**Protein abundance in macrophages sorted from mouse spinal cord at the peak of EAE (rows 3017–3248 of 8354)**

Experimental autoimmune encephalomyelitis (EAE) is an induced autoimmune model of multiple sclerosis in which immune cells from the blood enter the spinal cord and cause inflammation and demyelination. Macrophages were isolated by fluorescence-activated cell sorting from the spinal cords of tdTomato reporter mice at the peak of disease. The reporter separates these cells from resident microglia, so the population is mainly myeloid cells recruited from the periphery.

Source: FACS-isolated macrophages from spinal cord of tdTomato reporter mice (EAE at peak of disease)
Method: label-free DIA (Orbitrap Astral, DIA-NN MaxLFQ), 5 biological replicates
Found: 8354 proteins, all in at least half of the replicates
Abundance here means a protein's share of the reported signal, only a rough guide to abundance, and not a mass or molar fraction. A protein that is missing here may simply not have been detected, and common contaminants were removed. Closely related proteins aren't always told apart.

gene_name	protein_name	abundance (ppm)
Pdia5	Protein disulfide-isomerase A5	24
Ndufa7	NADH dehydrogenase [ubiquinone] 1 alpha subcomplex subunit 7	24
Pstpip1	Proline-serine-threonine phosphatase-interacting protein 1	24
Golim4	Golgi integral membrane protein 4	24
Nol6	Nucleolar protein 6	24
Hycc1	Hyccin	24
Tst	Thiosulfate sulfurtransferase	24
Znf593	Zinc finger protein 593	24
Seh1l	Nucleoporin SEH1	24
Mag	Myelin-associated glycoprotein	24
Phf5a	PHD finger-like domain-containing protein 5A	24
Emc4	ER membrane protein complex subunit 4	24
Setd2	Histone-lysine N-methyltransferase SETD2	24
Glmp	Glycosylated lysosomal membrane protein	24
Mrps17	Small ribosomal subunit protein uS17m	24
Cdc16	Cell division cycle protein 16 homolog	24
Supt4h1a/Supt4h1b	Transcription elongation factor SPT4-A	24
Zc3hc1	Zinc finger C3HC-type protein 1	24
Rnf114	E3 ubiquitin-protein ligase RNF114	24
Nipsnap1	Protein NipSnap homolog 1	24
Clk3	Dual specificity protein kinase CLK3	24
C9orf72	Guanine nucleotide exchange factor C9orf72 homolog	24
Fgd6	FYVE, RhoGEF and PH domain-containing protein 6	23
Psmd9	26S proteasome non-ATPase regulatory subunit 9	23
Ercc6l	DNA excision repair protein ERCC-6-like	23
Def6	Differentially expressed in FDCP 6	23
Orai1	Calcium release-activated calcium channel protein 1	23
Nup133	Nuclear pore complex protein Nup133	23
Wdr91	WD repeat-containing protein 91	23
Nsmce1	Non-structural maintenance of chromosomes element 1 homolog	23
Emc3	ER membrane protein complex subunit 3	23
RO60	RNA-binding protein Ro60	23
Man1a1	Mannosyl-oligosaccharide 1,2-alpha-mannosidase IA	23
Npl	N-acetylneuraminate lyase	23
Arpc1a	Actin-related protein 2/3 complex subunit 1A	23
Adissp	Adipose-secreted signaling protein	23
Plekhm3	Pleckstrin homology domain-containing family M member 3	23
Ankzf1	tRNA endonuclease ANKZF1	23
Rabl6	Rab-like protein 6	23
Hook3	Protein Hook homolog 3	23
Rab11fip5	Rab11 family-interacting protein 5	23
Las1l	Ribosomal biogenesis protein LAS1L	23
Rbks	Ribokinase	23
Galnt2	Polypeptide N-acetylgalactosaminyltransferase 2	23
Mta3	Metastasis-associated protein MTA3	23
Yipf3	Protein YIPF3	23
Pold3	DNA polymerase delta subunit 3	23
Eif2d	Eukaryotic translation initiation factor 2D	23
Patl1	Protein PAT1 homolog 1	23
Vav3	Guanine nucleotide exchange factor VAV3	23
Dhdh	Trans-1,2-dihydrobenzene-1,2-diol dehydrogenase	23
Lzic	Protein LZIC	23
Stx3	Syntaxin-3	23
Trappc2l	Trafficking protein particle complex subunit 2-like protein	23
Spint1	Kunitz-type protease inhibitor 1	23
Letmd1	LETM1 domain-containing protein 1	23
Cct6b	T-complex protein 1 subunit zeta-2	23
Tmem41b	Transmembrane protein 41B	23
Tubg1	Tubulin gamma-1 chain	23
Thoc5	THO complex subunit 5 homolog	23
Slc25a17	Peroxisomal membrane protein PMP34	23
Erlec1	Endoplasmic reticulum lectin 1	23
Matk	Megakaryocyte-associated tyrosine-protein kinase	23
Cln5	Bis(monoacylglycero)phosphate synthase CLN5	23
Keap1	Kelch-like ECH-associated protein 1	23
Rufy3	Protein RUFY3	23
Ap1g2	AP-1 complex subunit gamma-like 2	23
Mecp2	Methyl-CpG-binding protein 2	23
Ssh1	Protein phosphatase Slingshot homolog 1	23
Dnajb6	DnaJ homolog subfamily B member 6	23
Brat1	Integrator complex assembly factor BRAT1	23
Aarsd1	Alanyl-tRNA editing protein Aarsd1	23
Vps39	Vam6/Vps39-like protein	23
Lpgat1	Acyl-CoA:lysophosphatidylglycerol acyltransferase 1	23
Fkbp1a	Peptidyl-prolyl cis-trans isomerase FKBP1A	23
Sp3	Transcription factor Sp3	23
Marchf5	E3 ubiquitin-protein ligase MARCHF5	23
Sccpdh	Saccharopine dehydrogenase-like oxidoreductase	23
Ipo4	Importin-4	23
Zfpl1	Zinc finger protein-like 1	23
Gde1	Glycerophosphodiester phosphodiesterase 1	23
Ldah	Lipid droplet-associated hydrolase	23
Xpot	Exportin-T	23
Ddx41	Probable ATP-dependent RNA helicase DDX41	23
Prkcb	Protein kinase C beta type	23
Trappc9	Trafficking protein particle complex subunit 9	23
Sdhd	Succinate dehydrogenase [ubiquinone] cytochrome b small subunit, mitochondrial	23
Parp4	Protein mono-ADP-ribosyltransferase PARP4	23
Rab3gap2	Rab3 GTPase-activating protein non-catalytic subunit	23
Dbr1	Lariat debranching enzyme	23
Pstpip2	Proline-serine-threonine phosphatase-interacting protein 2	23
Bpnt2	Golgi-resident adenosine 3',5'-bisphosphate 3'-phosphatase	23
Palld	Palladin	23
Rrp1	Ribosomal RNA processing protein 1 homolog A	23
Mgst3	Glutathione S-transferase 3, mitochondrial	22
Mcl1	Induced myeloid leukemia cell differentiation protein Mcl-1 homolog	22
Mipep	Mitochondrial intermediate peptidase	22
Tmem160	Transmembrane protein 160	22
Nat2	Arylamine N-acetyltransferase 2	22
Shc1	SHC-transforming protein 1	22
Gzma	Granzyme A	22
Tkfc	Triokinase/FMN cyclase	22
Nemf	Ribosome quality control complex subunit NEMF	22
Clec2d	C-type lectin domain family 2 member D	22
Helb	DNA helicase B	22
Trmt112	Multifunctional methyltransferase subunit TRM112-like protein	22
Hspa13	Heat shock 70 kDa protein 13	22
Uap1	UDP-N-acetylhexosamine pyrophosphorylase	22
Npm3	Nucleoplasmin-3	22
S100a13	Protein S100-A13	22
Utp3	Something about silencing protein 10	22
Atp7a	Copper-transporting ATPase 1	22
Hip1	Huntingtin-interacting protein 1	22
Bles03	UPF0696 protein C11orf68 homolog	22
Tbc1d10b	TBC1 domain family member 10B	22
Pggt1b	Geranylgeranyl transferase type-1 subunit beta	22
Agfg1	Arf-GAP domain and FG repeat-containing protein 1	22
Dynll2	Dynein light chain 2, cytoplasmic	22
Dcaf8	DDB1- and CUL4-associated factor 8	22
Ntan1	Protein N-terminal asparagine amidohydrolase	22
Kpna6	Importin subunit alpha-7	22
Usp4	Ubiquitin carboxyl-terminal hydrolase 4	22
Clpp	ATP-dependent Clp protease proteolytic subunit, mitochondrial	22
Ndufb9	NADH dehydrogenase [ubiquinone] 1 beta subcomplex subunit 9	22
Smap	Small acidic protein	22
Tm9sf1	Transmembrane 9 superfamily member 1	22
Tax1bp1	Tax1-binding protein 1 homolog	22
Nudcd1	NudC domain-containing protein 1	22
Epn1	Epsin-1	22
Usp10	Ubiquitin carboxyl-terminal hydrolase 10	22
Lrrc8c	Volume-regulated anion channel subunit LRRC8C	22
Cd37	Leukocyte antigen CD37	22
Stard3nl	STARD3 N-terminal-like protein	22
Thoc3	THO complex subunit 3	22
Cep170	Centrosomal protein of 170 kDa	22
Mgat2	Alpha-1,6-mannosyl-glycoprotein 2-beta-N-acetylglucosaminyltransferase	22
Cbr3	Carbonyl reductase [NADPH] 3	22
Gcdh	Glutaryl-CoA dehydrogenase, mitochondrial	22
Ascc1	Activating signal cointegrator 1 complex subunit 1	22
Tprkb	EKC/KEOPS complex subunit Tprkb	22
Dnttip2	Deoxynucleotidyltransferase terminal-interacting protein 2	22
Cops7a	COP9 signalosome complex subunit 7a	22
Agpat5	1-acyl-sn-glycerol-3-phosphate acyltransferase epsilon	22
Ctsl	Procathepsin L	22
Plcl2	Inactive phospholipase C-like protein 2	22
Cops8	COP9 signalosome complex subunit 8	21
Yme1l1	ATP-dependent zinc metalloprotease YME1L1	21
Rassf4	Ras association domain-containing protein 4	21
Aim2	Interferon-inducible protein AIM2	21
Abhd13	Protein ABHD13	21
Tppp3	Tubulin polymerization-promoting protein family member 3	21
Wapl	Wings apart-like protein homolog	21
Golph3	Golgi phosphoprotein 3	21
Cdc40	Pre-mRNA-processing factor 17	21
Sephs2	Selenide, water dikinase 2	21
Vps51	Vacuolar protein sorting-associated protein 51 homolog	21
Eci2	Enoyl-CoA delta isomerase 2	21
Atp5if1	ATPase inhibitor, mitochondrial	21
Ccnk	Cyclin-K	21
Mob3a	MOB kinase activator 3A	21
Rab3il1	Guanine nucleotide exchange factor for Rab-3A	21
Nup214	Nuclear pore complex protein Nup214	21
Nif3l1	NIF3-like protein 1	21
Usp24	Ubiquitin carboxyl-terminal hydrolase 24	21
Atg5	Autophagy protein 5	21
Rogdi	Protein rogdi homolog	21
Hagh	Hydroxyacylglutathione hydrolase, mitochondrial	21
Mrpl28	Large ribosomal subunit protein bL28m	21
Cttnbp2nl	CTTNBP2 N-terminal-like protein	21
Mon1b	Vacuolar fusion protein MON1 homolog B	21
Ulk3	Serine/threonine-protein kinase ULK3	21
Dennd5a	DENN domain-containing protein 5A	21
Mov10	Putative helicase MOV-10	21
Ptpn7	Tyrosine-protein phosphatase non-receptor type 7	21
Card19	Caspase recruitment domain-containing protein 19	21
Mcur1	Mitochondrial calcium uniporter regulator 1	21
Comtd1	Catechol O-methyltransferase domain-containing protein 1	21
Lima1	LIM domain and actin-binding protein 1	21
Man2b2	Epididymis-specific alpha-mannosidase	21
Dock1	Dedicator of cytokinesis protein 1	21
Rasgrp2	RAS guanyl-releasing protein 2	21
Ric8a	Chaperone Ric-8A	21
Edem3	ER degradation-enhancing alpha-mannosidase-like protein 3	21
Pbxip1	Pre-B-cell leukemia transcription factor-interacting protein 1	21
Spryd4	SPRY domain-containing protein 4	21
Naxd	ATP-dependent (S)-NAD(P)H-hydrate dehydratase	21
Ctps1	CTP synthase 1	21
Mapk9	Mitogen-activated protein kinase 9	21
Eif2ak4	eIF-2-alpha kinase GCN2	21
Lmf1	Lipase maturation factor 1	21
N4bp1	NEDD4-binding protein 1	21
Exosc2	Exosome complex component RRP4	21
Pycr3	Pyrroline-5-carboxylate reductase 3	21
Wls	Protein wntless homolog	21
Osbpl1a	Oxysterol-binding protein-related protein 1	21
Gtf3c1	General transcription factor 3C polypeptide 1	21
Atp6v0a2	V-type proton ATPase 116 kDa subunit a 2	21
Sipa1l1	Signal-induced proliferation-associated 1-like protein 1	21
Lsm14a	Protein LSM14 homolog A	21
Gar1	H/ACA ribonucleoprotein complex subunit 1	21
Mbnl1	Muscleblind-like protein 1	21
Sun1	SUN domain-containing protein 1	21
Men1	Menin	21
Ly6c2	Lymphocyte antigen 6C2	21
Clec16a	Protein CLEC16A	21
Mrpl2	Large ribosomal subunit protein uL2m	21
Dmxl2	DmX-like protein 2	21
C4b	Complement C4-B	21
Abcd2	ATP-binding cassette sub-family D member 2	21
Cdk2	Cyclin-dependent kinase 2	21
Pirb	Paired immunoglobulin-like receptor B	21
Nfatc1	Nuclear factor of activated T-cells, cytoplasmic 1	21
Nefl	Neurofilament light polypeptide	21
Cog5	Conserved oligomeric Golgi complex subunit 5	21
Camp	Cathelicidin antimicrobial peptide	20
Htra2	Serine protease HTRA2, mitochondrial	20
Itm2b	Integral membrane protein 2B	20
Napg	Gamma-soluble NSF attachment protein	20
Sphk2	Sphingosine kinase 2	20
Scyl2	SCY1-like protein 2	20
Plekha1	Pleckstrin homology domain-containing family A member 1	20
Slc25a28	Mitoferrin-2	20
Mrgbp	MRG/MORF4L-binding protein	20
Ppox	Protoporphyrinogen oxidase	20
Pan2	PAN2-PAN3 deadenylation complex catalytic subunit Pan2	20
Gsk3b	Glycogen synthase kinase-3 beta	20
Wdfy2	WD repeat and FYVE domain-containing protein 2	20
Wdr5	WD repeat-containing protein 5	20
Arhgap26	Rho GTPase-activating protein 26	20
Adgre5	Adhesion G protein-coupled receptor E5	20
Rab22a	Ras-related protein Rab-22A	20
Ppp4c	Serine/threonine-protein phosphatase 4 catalytic subunit	20